**RPL15 (Large ribosomal subunit protein eL15), Oryctolagus cuniculus**

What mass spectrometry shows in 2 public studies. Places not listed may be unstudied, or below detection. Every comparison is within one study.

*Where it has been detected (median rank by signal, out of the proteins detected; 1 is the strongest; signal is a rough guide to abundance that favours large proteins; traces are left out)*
  liver (Oryctolagus cuniculus with Rabbit haemorrhagic disease virus) — #170 of 1200 (1 study)
  liver — #210 of 1100 (1 study)
  heart left ventricle — #920 of 4300 (1 study)